Title: Pseudomonas aeruginosa hisC2 (Histidinol-phosphate aminotransferase 2)

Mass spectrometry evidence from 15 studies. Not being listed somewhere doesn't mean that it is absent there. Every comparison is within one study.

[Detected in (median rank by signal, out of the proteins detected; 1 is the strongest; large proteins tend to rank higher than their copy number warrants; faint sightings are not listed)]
- cultured cells | #650 of 2700 (12 studies, middle half 620 to 1100)
- pellicle biofilm | #570 of 1800 (1 study)
- cultured cells (Pseudomonas aeruginosa with Pseudomonas phage phiKZ) | #930 of 3000 (2 studies, 660 to 1200)
- intracellular in epithelial cells (Pseudomonas aeruginosa with Homo sapiens) | #1300 of 4200 (1 study)
- cultured cells (Pseudomonas aeruginosa with Pseudomonas phage WCHPA-P1) | #1700 of 3400 (1 study)

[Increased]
- Pseudomonas aeruginosa UCBPP-PA14 cells in MOPS minimal medium; nutrient-replete growth vs 48 h nitrogen starvation: 110-fold (n=4)

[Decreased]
- Pseudomonas aeruginosa clinical isolate LESB58 grown in cation-adjusted Mueller-Hinton broth; hydrogen peroxide (2 h) vs untreated 2 h control: 1.9-fold (n=4)